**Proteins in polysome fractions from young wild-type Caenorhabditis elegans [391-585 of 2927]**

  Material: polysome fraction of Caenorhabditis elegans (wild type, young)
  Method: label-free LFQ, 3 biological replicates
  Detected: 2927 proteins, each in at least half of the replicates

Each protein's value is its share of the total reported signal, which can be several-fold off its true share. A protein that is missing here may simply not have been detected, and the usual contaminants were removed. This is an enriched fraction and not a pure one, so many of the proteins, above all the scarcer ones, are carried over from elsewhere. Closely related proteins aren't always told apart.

Cytoplasmic aconitate hydratase (aco-1): 0.031%; Probable fumarate hydratase, mitochondrial (fum-1): 0.031%; Importin N-terminal domain-containing protein (imb-3): 0.031%; Cytochrome b5 (cytb-5.1): 0.031%; GyrI-like small molecule binding domain-containing protein (CELE_T24H7.9): 0.031%; Aspartate--tRNA ligase, cytoplasmic (dars-1): 0.031%; Pre-mRNA-splicing factor 8 homolog (prp-8): 0.031%; Large ribosomal subunit protein eL43 (rpl-37A): 0.031%; Alpha-galactosidase (gana-1): 0.031%; Dolichyl-diphosphooligosaccharide--protein glycosyltransferase 48 kDa subunit (ostb-1): 0.031%; 63 kDa sperm flagellar membrane protein (CELE_ZC247.1): 0.031%; 3-hydroxyisobutyryl-CoA hydrolase, mitochondrial (hach-1): 0.031%; Leucine--tRNA ligase (lars-1): 0.031%; RNA helicase (ddx-17): 0.03%; Probable NADH dehydrogenase [ubiquinone] iron-sulfur protein 6, mitochondrial (nduf-6): 0.03%; T-complex protein 1 subunit beta (cct-2): 0.03%; E1 ubiquitin-activating enzyme (uba-1): 0.03%; DAF-16/FOXO Controlled, germline Tumor affecting (dct-16): 0.03%; Nematode cuticle collagen N-terminal domain-containing protein (col-184): 0.03%.
DUF2846 domain-containing protein (CELE_R148.3): 0.03%; V-type proton ATPase subunit S1 (vha-19): 0.03%; NADH dehydrogenase [ubiquinone] 1 beta subcomplex subunit 7 (ndub-7): 0.03%; glycogenin glucosyltransferase (gyg-2): 0.029%; Transcriptional activator plp-1 (plp-1): 0.029%; NADH-cytochrome b5 reductase (hpo-19): 0.029%; Eukaryotic translation initiation factor 2 subunit 1 (eif-2alpha): 0.029%; Peptidyl-prolyl cis-trans isomerase 5 (cyn-5): 0.029%; Nucleolar GTP-binding protein 1 (nog-1): 0.029%; 26S proteasome regulatory subunit 7 (rpt-1): 0.029%; Mitochondrial import receptor subunit tomm-70 (tomm-70): 0.029%; Nuclear Pore complex Protein (npp-9): 0.029%; Dynein heavy chain, cytoplasmic (dhc-1): 0.029%; Troponin T (tnt-2): 0.029%; Nematode cuticle collagen N-terminal domain-containing protein (col-140): 0.028%; LAMP family protein lmp-1 (lmp-1): 0.028%; Alcohol dehydrogenase 1 (adh-1): 0.028%; T-complex protein 1 subunit eta (cct-7): 0.028%; V-type proton ATPase 116 kDa subunit a 2 (vha-5): 0.028%.
Putative ATP synthase subunit f, mitochondrial (R53.4): 0.028%; Cytochrome b-c1 complex subunit 8 (CELE_F45H10.2): 0.028%; FH2 domain-containing protein (CELE_Y55F3AM.13): 0.028%; Calponin-homology (CH) domain-containing protein (cpn-3): 0.028%; CUE domain-containing protein (CELE_Y71F9AL.9): 0.027%; Uncharacterized protein K12H4.5 (K12H4.5): 0.027%; Isobutyryl-CoA dehydrogenase, mitochondrial (acdh-9): 0.027%; Guanine nucleotide-binding protein subunit beta-1 (gpb-1): 0.027%; Mitochondrial proton/calcium exchanger protein (letm-1): 0.027%; Putative tricarboxylate transport protein, mitochondrial (K11H3.3): 0.027%; Transmembrane protein 131 homolog (tmem-131): 0.027%; Saccharopine dehydrogenase (aass-1): 0.027%; Bacterial colonization factor (bcf-1): 0.027%; Basement membrane proteoglycan (unc-52): 0.027%; PERMeable eggshell (perm-4): 0.027%; Gelsolin-like protein 1 (gsnl-1): 0.027%; Laminin-like protein epi-1 (epi-1): 0.026%; SXP/RAL-2 family protein Ani s 5-like cation-binding domain-containing protein (srlf-1): 0.026%; Eukaryotic translation initiation factor 3 subunit C (eif-3.C): 0.026%.
Dihydrolipoyl dehydrogenase, mitochondrial (dld-1): 0.026%; Dolichyl-diphosphooligosaccharide--protein glycosyltransferase subunit 2 (ostd-1): 0.026%; Heat shock protein 110 (hsp-110): 0.026%; RRM domain-containing protein (hrpf-1): 0.026%; Probable glycerol-3-phosphate dehydrogenase 2 (gpdh-2): 0.026%; Pre-mRNA-processing factor 19 (prp-19): 0.026%; Epoxide hydrolase (CELE_W01A11.1): 0.026%; OCIA domain-containing protein (CELE_F48C1.6): 0.026%; Dihydrolipoyllysine-residue succinyltransferase component of 2-oxoglutarate dehydrogenase complex, mitochondrial (dlst-1): 0.026%; Fibronectin type-III domain-containing protein (CELE_T23E7.2): 0.026%; Protein dif-1 (dif-1): 0.026%; Dynamin-type G domain-containing protein (rme-1): 0.025%; Chitin-binding domain protein cbd-1 (cbd-1): 0.025%; Inorganic pyrophosphatase 1 (pyp-1): 0.025%; Small ribosomal subunit protein uS14 (rps-29): 0.025%; NADPH--cytochrome P450 reductase (emb-8): 0.025%; V-type proton ATPase subunit C (vha-11): 0.025%; Very long-chain specific acyl-CoA dehydrogenase, mitochondrial (acdh-12): 0.025%; Ribosomal L1 domain-containing protein (CELE_F53F4.11): 0.025%.
protein-synthesizing GTPase (eif-2gamma): 0.025%; Perilipin-1 homolog (plin-1): 0.025%; Troponin I 2 (unc-27): 0.025%; Guanyl-specific ribonuclease pgl-3 (pgl-3): 0.025%; Alanine--tRNA ligase, cytoplasmic (aars-2): 0.025%; 26S proteasome non-ATPase regulatory subunit 2 (rpn-1): 0.025%; Histone H4 (his-1): 0.024%; N-alpha-acetyltransferase 16, NatA auxiliary subunit (hpo-29): 0.024%; Eukaryotic translation initiation factor 3 subunit B (eif-3.B): 0.024%; Disease resistance R13L4/SHOC-2-like LRR domain-containing protein (CELE_F56A8.3): 0.024%; cGMP-dependent protein kinase egl-4 (egl-4): 0.024%; Spectrin beta chain (vab-10): 0.024%; arginine kinase (argk-1): 0.024%; Cytochrome c oxidase subunit 2 (ctc-2): 0.024%; Short/branched chain specific acyl-CoA dehydrogenase, mitochondrial (acdh-1): 0.024%; Iron-sulfur clusters transporter ABCB7, mitochondrial (abtm-1): 0.024%; Probable ATP synthase subunit g 1, mitochondrial (asg-1): 0.024%; Ras-related protein Rab-2 (unc-108): 0.024%; 26S proteasome non-ATPase regulatory subunit 3 (rpn-3): 0.024%.
Spliceosome RNA helicase DDX39B homolog (hel-1): 0.024%; Mitochondrial import receptor subunit TOM22 homolog (tomm-22): 0.024%; 32 kDa beta-galactoside-binding lectin lec-3 (lec-3): 0.024%; Very-long-chain 3-oxooacyl-coA reductase let-767 (let-767): 0.024%; Probable pyruvate dehydrogenase E1 component subunit alpha, mitochondrial (pdha-1): 0.024%; TAil-Anchored Protein (taap-1): 0.023%; Methylcrotonoyl-CoA carboxylase subunit alpha, mitochondrial (mccc-1): 0.023%; 3-ketoacyl-CoA thiolase, mitochondrial (acaa-2): 0.023%; Serine/threonine-protein phosphatase Pgam5, mitochondrial (pgam-5): 0.023%; Probable 4-aminobutyrate aminotransferase, mitochondrial (gta-1): 0.023%; Tubulin alpha chain (tba-7): 0.023%; BIG2 domain-containing protein (npp-12): 0.023%; 26S protease regulatory subunit 6A (rpt-5): 0.023%; Omega-3 fatty acid desaturase fat-1 (fat-1): 0.023%; Cullin-2 (cul-2): 0.023%; Calx-beta domain-containing protein (ncx-2): 0.023%; Long-chain-fatty-acid--CoA ligase (acs-13): 0.023%; Tetratricopeptide SHNi-TPR domain-containing protein (nasp-2): 0.023%; 2-hydroxyacyl-CoA lyase (hacl-1): 0.023%.
V-type proton ATPase 116 kDa subunit a 1 (unc-32): 0.023%; Aspartate aminotransferase (got-2.2): 0.022%; COP9/Signalosome and eIF3 complex-shared subunit 1 (cif-1): 0.022%; Aminomethyltransferase (gcst-1): 0.022%; Receptor expression-enhancing protein (yop-1): 0.022%; NADH dehydrogenase [ubiquinone] 1 alpha subcomplex subunit 1 (ndua-1): 0.022%; LRRCT domain-containing protein (lron-7): 0.022%; Eukaryotic translation initiation factor 2 subunit 2 (eif-2beta): 0.022%; HIG1 domain-containing protein (CELE_M05D6.5): 0.022%; Vacuolar protein sorting-associated protein 13 (vps-13a): 0.022%; Phenylalanine--tRNA ligase beta subunit (fars-3): 0.022%; Calponin homology domain-containing protein (chdp-1): 0.022%; NADH dehydrogenase [ubiquinone] 1 beta subcomplex subunit 3 (ndub-3): 0.022%; Putative phospholipase B-like 2 (F09B12.3): 0.022%; Peptidyl-prolyl cis-trans isomerase (fkb-5): 0.022%; Probable V-type proton ATPase subunit G (vha-10): 0.022%; EF-hand domain-containing protein (cal-5): 0.022%; NADH dehydrogenase [ubiquinone] flavoprotein 3, mitochondrial (nduv-3): 0.022%; Cullin-associated NEDD8-dissociated protein 1 (cand-1): 0.022%.
GILT-like protein F37H8.5 (F37H8.5): 0.022%; Proteasome subunit alpha type-7 (pas-4): 0.022%; Iron-binding zinc finger CDGSH type domain-containing protein (cisd-3.2): 0.022%; Pescadillo homolog (lpd-7): 0.022%; Probable serine/threonine-protein phosphatase PP2A regulatory subunit (paa-1): 0.021%; Apyrase apy-1 (apy-1): 0.021%; Low-density lipoprotein receptor-related protein (lrp-1): 0.021%; Probable ornithine aminotransferase, mitochondrial (oatr-1): 0.021%; Cysteine--tRNA ligase, cytoplasmic (cars-1): 0.021%; Reticulocalbin-3 (calu-1): 0.021%; Peptidase M20 dimerisation domain-containing protein (pes-9): 0.021%; NADP-dependent oxidoreductase domain-containing protein (exc-15): 0.021%; J domain-containing protein (dnj-29): 0.021%; Propionyl-CoA carboxylase beta chain, mitochondrial (pccb-1): 0.021%; Ferritin (ftn-2): 0.021%; Aspartic protease 4 (asp-4): 0.021%; 14-3-3-like protein 2 (ftt-2): 0.021%; RRM domain-containing protein (nifk-1): 0.021%; K Homology domain-containing protein (CELE_E02D9.1): 0.021%.
Uncharacterized protein (CELE_T08A9.13): 0.02%; Major sperm protein 152 (msp-152/msp-10/msp-32): 0.02%; Mitochondrial cytochrome c oxidase subunit VIc/VIIs domain-containing protein (cox-6c): 0.02%; Golgi apparatus protein 1 homolog (F14E5.2): 0.02%; Ras-like GTP-binding protein rhoA (rho-1): 0.02%; Major sperm protein (CELE_F21H7.5): 0.02%; Prolyl 4-hydroxylase subunit alpha-1 (dpy-18): 0.02%; D-3-phosphoglycerate dehydrogenase (phdh-1): 0.02%; Adenosine kinase (adk-1): 0.02%; ABC-type antigen peptide transporter (haf-9): 0.02%; Beta-ureidopropionase (upb-1): 0.02%; Stress-induced-phosphoprotein 1 (sti-1): 0.02%; Putative rRNA methyltransferase (Q5CCJ2): 0.02%; Neuronal calcium sensor 2 (ncs-2): 0.019%; Twitchin (unc-22): 0.019%; Puromycin-sensitive aminopeptidase (pam-1): 0.019%; Mitochondrial 2-oxoglutarate/malate carrier protein (misc-1): 0.019%; Nematode polyprotein allergen related, post-translationnally cleaved, the diverse 14.5 kDa cleavage products bind lipids and retinol (164.6 kD) (Npa-1) (npa-1): 0.019%; Dosage compensation protein dpy-30 (dpy-30): 0.019%.
Protein transport protein sec-16A.1 (sec-16A.1): 0.019%; Peroxiredoxin-like 2A (CELE_R53.5): 0.019%; Protein sleepless (C15H9.9): 0.019%; Adenylate kinase (let-754): 0.019%; Mitochondrial import receptor subunit TOM20 homolog (tomm-20): 0.019%; Cathepsin B-like cysteine proteinase 6 (cpr-6): 0.019%; Rab GDP dissociation inhibitor (gdi-1): 0.019%; Nucleoside hydrolase (Y43F8C.13): 0.019%; Actin-depolymerizing factor 2, isoform c (unc-60): 0.019%; MaoC-like domain-containing protein (maoc-1): 0.019%; Female germline-specific tumor suppressor gld-1 (gld-1): 0.019%; ATP-dependent zinc metalloprotease YME1 homolog (ymel-1): 0.019%; DNaJ domain (Prokaryotic heat shock protein) (dnj-19): 0.019%; DNA polymerase V (CELE_K04C2.2): 0.019%; Calsequestrin (csq-1): 0.019%; Fatty acid-binding protein homolog 2 (lbp-2): 0.019%; 2-hydroxyacyl-CoA lyase 2 (T26C12.1): 0.018%; Cytochrome c 2.1 (cyc-2.1): 0.018%; Histone 24 (his-24): 0.018%.
GOLD domain-containing protein (tmed-10): 0.018%; Late endosomal/lysosomal adaptor and MAPK and MTOR activator 1 (CELE_Y45G5AL.1): 0.018%; Non-specific lipid-transfer protein-like 1 (nlt-1): 0.018%; 2-oxoisovalerate dehydrogenase subunit beta, mitochondrial (bckd-1b): 0.018%; Probable dolichyl-diphosphooligosaccharide--protein glycosyltransferase subunit 3 (ZK686.3): 0.018%.